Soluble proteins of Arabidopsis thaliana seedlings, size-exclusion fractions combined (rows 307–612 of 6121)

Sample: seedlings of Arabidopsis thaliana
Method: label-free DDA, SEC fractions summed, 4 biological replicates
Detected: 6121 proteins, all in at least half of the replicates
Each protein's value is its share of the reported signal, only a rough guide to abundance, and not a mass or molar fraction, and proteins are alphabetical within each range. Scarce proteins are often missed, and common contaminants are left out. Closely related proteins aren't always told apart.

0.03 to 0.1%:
symbol,description
ACC1,Acetyl-CoA carboxylase 1
ACCT2,Acetyl-CoA acetyltransferase 2
ACO4,1-aminocyclopropane-1-carboxylate oxidase 4
ACP1,"Acyl carrier protein 1, chloroplastic"
ACP4,"Acyl carrier protein 4, chloroplastic"
ACR11,ACT domain-containing protein ACR11
ACS,"Acetyl-coenzyme A synthetase, chloroplastic/glyoxysomal"
ACX1,Peroxisomal acyl-coenzyme A oxidase 1
ADF2,Actin-depolymerizing factor 2
ADF3,Actin-depolymerizing factor 3
ADK2,Adenosine kinase 2
AER,NADPH-dependent oxidoreductase 2-alkenal reductase
AGT1,Serine--glyoxylate aminotransferase
AIG2LB,AIG2-like protein B
AIP1-2,Actin-interacting protein 1-2
AKHSDH1,"Bifunctional aspartokinase/homoserine dehydrogenase 1, chloroplastic"
AKR4C10,Aldo-keto reductase family 4 member C10
AKR4C9,"NADPH-dependent aldo-keto reductase, chloroplastic"
ALDH10A8,"Aminoaldehyde dehydrogenase ALDH10A8, chloroplastic"
ALDH12A1,"Delta-1-pyrroline-5-carboxylate dehydrogenase 12A1, mitochondrial"
ALDH2B4,"Aldehyde dehydrogenase family 2 member B4, mitochondrial"
ALDH7B4,Aldehyde dehydrogenase family 7 member B4
ALEU,Thiol protease aleurain
ALS,"Acetolactate synthase, chloroplastic"
APP1,Aminopeptidase P1
APT1,"Adenine phosphoribosyltransferase 1, chloroplastic"
At1g14810,semialdehyde dehydrogenase family protein
AT1G15140.1,FAD/NAD(P)-binding oxidoreductase
At1g16350,Inosine-5'-monophosphate dehydrogenase 2
AT1G18070,Translation elongation factor EF1A/initiation factor IF2gamma family protein
At1g27020,unknown protein
At1g52360,Coatomer subunit beta'-2
At1g56190,"Phosphoglycerate kinase 2, chloroplastic"
At1g59960,NAD(P)-linked oxidoreductase superfamily protein
At1g62780,unknown protein
At1g67280,"Probable lactoylglutathione lyase, chloroplastic"
At1g70730,"Probable phosphoglucomutase, cytoplasmic 2"
At1g74260,"Probable phosphoribosylformylglycinamidine synthase, chloroplastic/mitochondrial"
At2g19940,"Probable N-acetyl-gamma-glutamyl-phosphate reductase, chloroplastic"
AT2G21250,NAD(P)-linked oxidoreductase superfamily protein
At2g25280,Protein MEMO1
At2g25830,Probable transcriptional regulatory protein At2g25830
At2g27680,NAD(P)-linked oxidoreductase superfamily protein
At2g32520,alpha/beta-Hydrolases superfamily protein
At2g33210,"Chaperonin CPN60-like 1, mitochondrial"
At2g37690,"phosphoribosylaminoimidazole carboxylase, putative / AIR carboxylase, putative"
At2g44050,"6,7-dimethyl-8-ribityllumazine synthase, chloroplastic"
At3g08943,ARM repeat superfamily protein
At3g13860,"Chaperonin CPN60-like 2, mitochondrial"
At3g13930,"Dihydrolipoyllysine-residue acetyltransferase component 2 of pyruvate dehydrogenase complex, mitochondrial"
At3g15360,"Thioredoxin M4, chloroplastic"
At3g17020,Adenine nucleotide alpha hydrolases-like superfamily protein
At3g17940,Galactose mutarotase-like superfamily protein
AT3G23600,alpha/beta-Hydrolases superfamily protein
At3g24170,"Glutathione reductase, cytosolic"
AT3G52990,Pyruvate kinase family protein
At3g53180,glutamate-ammonia ligases
AT3G53990.1,Adenine nucleotide alpha hydrolases-like superfamily protein
At4g13360,"3-hydroxyisobutyryl-CoA hydrolase-like protein 3, mitochondrial"
At4g13780,"Methionine--tRNA ligase, cytoplasmic"
At4g22670,FAM10 family protein At4g22670
At4g27450,Aluminium induced protein with YGL and LRDR motifs
At5g05010,Coatomer subunit delta
At5g08300,"Succinate--CoA ligase [ADP-forming] subunit alpha-1, mitochondrial"
At5g10920,"Argininosuccinate lyase, chloroplastic"
AT5G11200,DEAD/DEAH box RNA helicase family protein
At5g27470,"Serine--tRNA ligase, cytoplasmic"
AT5G36790.3,Haloacid dehalogenase-like hydrolase (HAD) superfamily protein
At5g40450,unknown protein
AT5G44730,Haloacid dehalogenase-like hydrolase (HAD) superfamily protein
At5g53850,Probable bifunctional methylthioribulose-1-phosphate dehydratase/enolase-phosphatase E1
At5g55070,"Dihydrolipoyllysine-residue succinyltransferase component of 2-oxoglutarate dehydrogenase complex 1, mitochondrial"
AT5G56350.1,Pyruvate kinase family protein
At5g57330,Galactose mutarotase-like superfamily protein
At5g63680,Pyruvate kinase family protein
AT5G66530,Galactose mutarotase-like superfamily protein
ATPD,"ATP synthase subunit delta, chloroplastic"
AXS1,UDP-D-apiose/UDP-D-xylose synthase 1
BCA4,Beta carbonic anhydrase 4
BCAT3,"Branched-chain-amino-acid aminotransferase 3, chloroplastic"
BFRUCT3,"Acid beta-fructofuranosidase 3, vacuolar"
BGLU23,Beta-glucosidase 23
BIG5,Brefeldin A-inhibited guanine nucleotide-exchange protein 5
CARA,"Carbamoyl phosphate synthase small chain, chloroplastic"
CBBY,CBBY-like protein
CBR2,NADH-cytochrome b5 reductase-like protein
CCH,Copper transport protein CCH
CCT6A,T-complex protein 1 subunit zeta 1
CFBP1,"Fructose-1,6-bisphosphatase 1, chloroplastic"
CGS1,"Cystathionine gamma-synthase 1, chloroplastic"
CHC2,Clathrin heavy chain 2
CINV1,Alkaline/neutral invertase CINV1
CLPB3,"Chaperone protein ClpB3, chloroplastic"
CLPP4,"ATP-dependent Clp protease proteolytic subunit 4, chloroplastic"
CLPP5,"ATP-dependent Clp protease proteolytic subunit 5, chloroplastic"
CML13,Probable calcium-binding protein CML13
COR47,Dehydrin COR47
CP29A,"29 kDa ribonucleoprotein, chloroplastic"
CP29B,"RNA-binding protein CP29B, chloroplastic"
CPN10,"10 kDa chaperonin, mitochondrial"
CPN10-2,"10 kDa chaperonin 2, chloroplastic"
CPX1,"Coproporphyrinogen-III oxidase 1, chloroplastic"
CRB,12S seed storage protein CRB
CRT1,Calreticulin-1
CRT2,Calreticulin-2
CSP41B,"Chloroplast stem-loop binding protein of 41 kDa b, chloroplastic"
CXE12,Probable carboxylesterase 12
CYS1,Cysteine proteinase inhibitor 1
DAP,"LL-diaminopimelate aminotransferase, chloroplastic"
DHAD,"Dihydroxy-acid dehydratase, chloroplastic"
DHQS,"3-dehydroquinate synthase, chloroplastic"
DJ1A,Protein DJ-1 homolog A
DPE2,4-alpha-glucanotransferase DPE2
EBP1,ERBB-3 BINDING PROTEIN 1
EIF(ISO)4G1,Eukaryotic translation initiation factor isoform 4G-1
EMB1027,"Arginine--tRNA ligase, chloroplastic/mitochondrial"
FAB2,"Stearoyl-[acyl-carrier-protein] 9-desaturase 7, chloroplastic"
FAP3,"Fatty-acid-binding protein 3, chloroplastic"
FOLD2,Bifunctional protein FolD 2
FUM1,"Fumarate hydratase 1, mitochondrial"
GAD1,Glutamate decarboxylase 1
GAPA2,"Glyceraldehyde-3-phosphate dehydrogenase GAPA2, chloroplastic"
GAPCP1,"Glyceraldehyde-3-phosphate dehydrogenase GAPCP1, chloroplastic"
GDH3,"Glycine cleavage system H protein 3, mitochondrial"
GEP,"Probable glutamyl endopeptidase, chloroplastic"
GER2,Putative GDP-L-fucose synthase 2
GER3,Germin-like protein subfamily 3 member 3
GLDP2,"Glycine dehydrogenase (decarboxylating) 2, mitochondrial"
GLN1-3,Glutamine synthetase cytosolic isozyme 1-3
GLU2,"Ferredoxin-dependent glutamate synthase 2, chloroplastic"
GLX2-2,Hydroxyacylglutathione hydrolase cytoplasmic
GLYK,"D-glycerate 3-kinase, chloroplastic"
GLYR1,Glyoxylate/succinic semialdehyde reductase 1
GPX2,Probable glutathione peroxidase 2
GRF2,14-3-3-like protein GF14 omega
GRF6,14-3-3-like protein G-BOX factor 14 lambda
GRF9,14-3-3-like protein GF14 mu
GRXC2,Glutaredoxin-C2
GRXC4,Glutaredoxin-C4
GSH2,"Glutathione synthetase, chloroplastic"
GWD1,"Alpha-glucan water dikinase 1, chloroplastic"
HACL,2-hydroxyacyl-CoA lyase
HCF136,"Photosystem II stability/assembly factor HCF136, chloroplastic"
HEMB1,"Delta-aminolevulinic acid dehydratase 1, chloroplastic"
HEME2,"Uroporphyrinogen decarboxylase 2, chloroplastic"
HINT1,Adenylylsulfatase HINT1
HOL1,Thiocyanate methyltransferase 1
HS1,Stress-response A/B barrel domain-containing protein HS1
HSP70-10,"Heat shock 70 kDa protein 10, mitochondrial"
HSP70-4,Heat shock 70 kDa protein 4
HSP70-7,"Heat shock 70 kDa protein 7, chloroplastic"
HSP90-1,Heat shock protein 90-1
HSP90-6,"Heat shock protein 90-6, mitochondrial"
IAR4,"Pyruvate dehydrogenase E1 component subunit alpha-2, mitochondrial"
IMPA1,Importin subunit alpha-1
IPMS1,"2-isopropylmalate synthase 1, chloroplastic"
ISPH,"4-hydroxy-3-methylbut-2-enyl diphosphate reductase, chloroplastic"
JAL22,Jacalin-related lectin 22
KAS1,"3-oxoacyl-[acyl-carrier-protein] synthase I, chloroplastic"
KPNB1,Importin subunit beta-1
KTI4,Kunitz trypsin inhibitor 4
LAP2,"Leucine aminopeptidase 2, chloroplastic"
LFNR1,"Ferredoxin--NADP reductase, leaf isozyme 1, chloroplastic"
LTA2,"Dihydrolipoyllysine-residue acetyltransferase component 4 of pyruvate dehydrogenase complex, chloroplastic"
LYSA2,"Diaminopimelate decarboxylase 2, chloroplastic"
MAM1,"Methylthioalkylmalate synthase 1, chloroplastic"
ML3,MD-2-related lipid-recognition protein 3
MMT1,Methionine S-methyltransferase
MOD1,"Enoyl-[acyl-carrier-protein] reductase [NADH], chloroplastic"
MSD1,"Superoxide dismutase [Mn] 1, mitochondrial"
MTHFR2,Methylenetetrahydrofolate reductase (NADH) 2
NAP1;2,Nucleosome assembly protein 1;2
NIA2,Nitrate reductase [NADH] 2
NIT3,Nitrilase 3
NMT2,Phosphoethanolamine N-methyltransferase 2
NMT3,Phosphoethanolamine N-methyltransferase 3
NTF2A,Nuclear transport factor 2A
NTR2,Thioredoxin reductase 2
NUDT3,Nudix hydrolase 3
OPR3,12-oxophytodienoate reductase 3
OTC,"Ornithine transcarbamylase, chloroplastic"
OXP1,5-oxoprolinase 1
P23-1,Co-chaperone protein p23-1
PAA1,Proteasome subunit alpha type-6-A
PAA2,Proteasome subunit alpha type-6-B
PAB2,Polyadenylate-binding protein 2
PAB4,Polyadenylate-binding protein 4
PAB8,Polyadenylate-binding protein 8
PAC1,Proteasome subunit alpha type-4-A
PAE1,Proteasome subunit alpha type-5-A
PAF1,Proteasome subunit alpha type-1-A
PAG1,Proteasome subunit alpha type-3
PBA1,Proteasome subunit beta type-6
PBC1,Proteasome subunit beta type-3-A
PBD2,Proteasome subunit beta type-2-B
PBE1,Proteasome subunit beta type-5-A
PBF1,Proteasome subunit beta type-1
PBG1,Proteasome subunit beta type-4
PDC2,Pyruvate decarboxylase 2
PDH-E1 ALPHA,"Pyruvate dehydrogenase E1 component subunit alpha-3, chloroplastic"
PDH2,"Pyruvate dehydrogenase E1 component subunit beta-1, mitochondrial"
PDIL1-2,Protein disulfide isomerase-like 1-2
PER22,Peroxidase 22
PFP-ALPHA1,Pyrophosphate--fructose 6-phosphate 1-phosphotransferase subunit alpha 1
PFP-BETA1,Pyrophosphate--fructose 6-phosphate 1-phosphotransferase subunit beta 1
PGD1,"6-phosphogluconate dehydrogenase, decarboxylating 1, chloroplastic"
PGD2,"6-phosphogluconate dehydrogenase, decarboxylating 2"
PGI1,"Glucose-6-phosphate isomerase 1, chloroplastic"
PGIC,"Glucose-6-phosphate isomerase, cytosolic"
PGL3,"6-phosphogluconolactonase 3, chloroplastic"
PGMP,"Phosphoglucomutase, chloroplastic"
PHS2,"Alpha-glucan phosphorylase 2, cytosolic"
PKP1,"Plastidial pyruvate kinase 1, chloroplastic"
PKP2,Plastidial pyruvate kinase 2
POP2,"Gamma-aminobutyrate transaminase POP2, mitochondrial"
PP2AA1,Serine/threonine-protein phosphatase 2A 65 kDa regulatory subunit A alpha isoform
PPDK,"Pyruvate, phosphate dikinase 1, chloroplastic"
PRS4,Ribose-phosphate pyrophosphokinase 4
PURA,"Adenylosuccinate synthetase, chloroplastic"
PYD1,"Dihydropyrimidine dehydrogenase (NADP(+)), chloroplastic"
PYRE-F,Uridine 5'-monophosphate synthase
RACK1B,Small ribosomal subunit protein RACK1y
RBG2,"Glycine-rich RNA-binding protein 2, mitochondrial"
RGP2,UDP-arabinopyranose mutase 2
RH3,"DEAD-box ATP-dependent RNA helicase 3, chloroplastic"
RPE,"Ribulose-5-phosphate-3-epimerase, chloroplastic"
RPL1,Large ribosomal subunit protein uL1c
RPL10A,Large ribosomal subunit protein uL16z
RPL11B/RPL11A,Large ribosomal subunit protein uL5y/uL5x/uL5w
RPL12B,Large ribosomal subunit protein uL11y
RPL14B,Large ribosomal subunit protein eL14y
RPL15A/RPL15B,Large ribosomal subunit protein eL15z
RPL17B,Large ribosomal subunit protein uL22y
RPL18AB,Large ribosomal subunit protein eL20y
RPL18C,Large ribosomal subunit protein eL18x
RPL23A,Large ribosomal subunit protein uL14x/uL14z/uL14y
RPL26A,Large ribosomal subunit protein uL24z
RPL27AB,Large ribosomal subunit protein uL15y
RPL27C,Large ribosomal subunit protein eL27x
RPL32A,Large ribosomal subunit protein eL32z
RPL35B,Large ribosomal subunit protein uL29y
RPL3A,Large ribosomal subunit protein uL3c
RPL6,Large ribosomal subunit protein uL6c
RPL6C/RPL6B,Large ribosomal subunit protein eL6x
RPL7AA,Large ribosomal subunit protein eL8z
RPL7B,Large ribosomal subunit protein uL30y
RPN11,26S proteasome non-ATPase regulatory subunit 14 homolog
RPN2A,26S proteasome non-ATPase regulatory subunit 1 homolog A
RPN3A,26S proteasome non-ATPase regulatory subunit 3 homolog A
RPN5A,26S proteasome non-ATPase regulatory subunit 12 homolog A
RPN6,26S proteasome non-ATPase regulatory subunit 11 homolog
RPP0B,Large ribosomal subunit protein uL10y
RPP2B,Large ribosomal subunit protein P2y
RPS1,Small ribosomal subunit protein bS1c
RPS13A,Small ribosomal subunit protein uS15z
RPS14B,Small ribosomal subunit protein uS11y
RPS15AA,Small ribosomal subunit protein uS8z/uS8w
RPS15D,Small ribosomal subunit protein uS19x
RPS16C,Small ribosomal subunit protein uS9x
RPS17D,Small ribosomal subunit protein eS17w
RPS19A,Small ribosomal subunit protein eS19z
RPS20A,Small ribosomal subunit protein uS10z/uS10x
RPS3C,Small ribosomal subunit protein uS3x
RPS5A,Small ribosomal subunit protein uS7z
RPS6B,Small ribosomal subunit protein eS6y
RPS7C,Small ribosomal subunit protein eS7x
RPT2B,26S proteasome regulatory subunit 4 homolog B
RPT4A,26S proteasome regulatory subunit 10B homolog A
RPT5A,26S proteasome regulatory subunit 6A homolog A
S-ACP-DES6,"Stearoyl-[acyl-carrier-protein] 9-desaturase 6, chloroplastic"
SAHH2,Adenosylhomocysteinase 2
SAL1,"3'(2'),5'-bisphosphate nucleotidase 1"
SDH,Sorbitol dehydrogenase
SFGH,S-formylglutathione hydrolase
SHM3,"Serine hydroxymethyltransferase 3, chloroplastic"
SKU5,Monocopper oxidase-like protein SKU5
SOT16,Cytosolic sulfotransferase 16
SOT18,Cytosolic sulfotransferase 18
SPDSYN1,Spermidine synthase 1
SQD1,"UDP-sulfoquinovose synthase, chloroplastic"
STR1,"Thiosulfate/3-mercaptopyruvate sulfurtransferase 1, mitochondrial"
STR16,"Thiosulfate sulfurtransferase 16, chloroplastic"
SUR1,S-alkyl-thiohydroximate lyase SUR1
SYNC1,"Asparagine--tRNA ligase, cytoplasmic 1"
TIF3A1,Eukaryotic translation initiation factor 3 subunit A
TIF3B1,Eukaryotic translation initiation factor 3 subunit B
TIF3C1,Eukaryotic translation initiation factor 3 subunit C
TIF3E1,Eukaryotic translation initiation factor 3 subunit E
TIF3I1,Eukaryotic translation initiation factor 3 subunit I
TIG,"Trigger factor-like protein TIG, Chloroplastic"
TRX5,Thioredoxin H5
TRXM2,"Thioredoxin M2, chloroplastic"
TS1,"Threonine synthase 1, chloroplastic"
TSB1,"Tryptophan synthase beta chain 1, chloroplastic"
TUBB5,Tubulin beta-5 chain
TWN2,"Valine--tRNA ligase, mitochondrial 1"
UBP12,Ubiquitin C-terminal hydrolase 12
UEV1D,Ubiquitin-conjugating enzyme E2 variant 1D
UGE1,Bifunctional UDP-glucose 4-epimerase and UDP-xylose 4-epimerase 1
UPL2,E3 ubiquitin-protein ligase UPL2
UXS3,UDP-glucuronic acid decarboxylase 3
VHA-C,V-type proton ATPase subunit C
VHA-E1,V-type proton ATPase subunit E1
VLN3,Villin-3
WIN1,"Acetylornithine aminotransferase, chloroplastic/mitochondrial"
YCF54,"Protein YCF54, chloroplastic"